# ADGRL3 Adhesion G protein-coupled receptor L3, Macaca fascicularis

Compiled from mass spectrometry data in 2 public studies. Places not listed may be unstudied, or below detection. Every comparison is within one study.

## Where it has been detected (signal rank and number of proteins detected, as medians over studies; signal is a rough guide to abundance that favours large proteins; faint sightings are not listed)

- cerebral cortex — rank 1700 of 5300 (1 study)
- spinal cord — rank 2800 of 5200 (1 study)

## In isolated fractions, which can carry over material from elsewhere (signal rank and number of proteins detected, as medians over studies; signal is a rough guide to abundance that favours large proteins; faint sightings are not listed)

- cerebral cortex, synaptosomes — rank 1200 of 7900 (1 study)